== Mus musculus U5LP42 (Anti-H5N1 hemagglutinin monoclonal anitbody H5M9 heavy chain) ==

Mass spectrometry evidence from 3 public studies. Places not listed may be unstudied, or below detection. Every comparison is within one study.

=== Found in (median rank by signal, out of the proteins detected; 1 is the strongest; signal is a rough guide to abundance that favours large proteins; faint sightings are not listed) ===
- feces (microbial community with Mus musculus) | #370 of 750 (1 study)
- periodontal ligament | #330 of 500 (1 study)
- aortic arch | #880 of 1700 (1 study)